# ROT2 (Glucosidase 2 subunit alpha) in Saccharomyces cerevisiae [P38138]

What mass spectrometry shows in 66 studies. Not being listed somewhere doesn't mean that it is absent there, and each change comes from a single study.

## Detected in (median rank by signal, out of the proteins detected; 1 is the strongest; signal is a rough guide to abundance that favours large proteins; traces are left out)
- meiotic cells  rank 1000 of 2600 (1 study)
- cultured cells  rank 1500 of 3500 (55 studies, middle half 1200 to 1900)
- colonies  rank 1500 of 2500 (1 study)

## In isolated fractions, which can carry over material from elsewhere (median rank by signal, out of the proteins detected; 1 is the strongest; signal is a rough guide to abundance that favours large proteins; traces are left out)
- cultured cells, ER membranes, Rtn1 immunoisolation  rank 120 of 1600 (1 study)
- cultured cells, nucleus  rank 230 of 3400 (1 study)
- cultured cells, vacuoles  rank 360 of 1600 (4 studies, 270 to 440)
- cultured cells, ER membranes, Elo3 immunoisolation  rank 480 of 2100 (1 study)
- cultured cells, 6,000 g pellet  rank 710 of 4000 (1 study)
- cultured cells, mitochondria  rank 670 of 3000 (1 study)
- cultured cells, crude membranes  rank 790 of 3500 (1 study)
- cultured cells, carbonate-washed membranes  rank 750 of 2900 (1 study)
- cultured cells, 1,000 g pellet  rank 940 of 3900 (1 study)
- cultured cells, 3,000 g pellet  rank 960 of 3900 (1 study)

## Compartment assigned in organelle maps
- endoplasmic reticulum  yeast cells

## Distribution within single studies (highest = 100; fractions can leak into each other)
- fractions of cultured cells: ER membranes, Rtn1 immunoisolation 100, carbonate-washed membranes 10, crude membranes 10, whole 10
- fractions of cultured cells: 6,000 g pellet 100, 3,000 g pellet 79, 1,000 g pellet 74, 12,000 g pellet 40, down to 24,000 g pellet 8

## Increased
- tunicamycin (4 h) vs untreated — wild-type Saccharomyces cerevisiae cells grown in SCD medium — 1.5-fold (n=4)
- 2 ug/ml tunicamycin (3 h) vs untreated — whole-cell homogenate of Saccharomyces cerevisiae (strain SSY122) cells grown in SCD medium — 1.8-fold (n=3)

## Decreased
- two-compartment scale-down system with glucose gradients vs single well-mixed chemostat — glucose-limited chemostat cultures of Saccharomyces cerevisiae CEN.PK113-7D — 1.8-fold (n=18)

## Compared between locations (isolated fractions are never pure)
- Elo3-isolated ER membranes vs whole cell lysate — Saccharomyces cerevisiae cells expressing Elo3 bait grown in SCD complete medium — 6.1-fold higher (n=3)
- Rtn1-isolated ER membranes vs whole cell lysate — Saccharomyces cerevisiae cells expressing Rtn1 bait grown in SCD complete medium — 5.1-fold higher (n=3)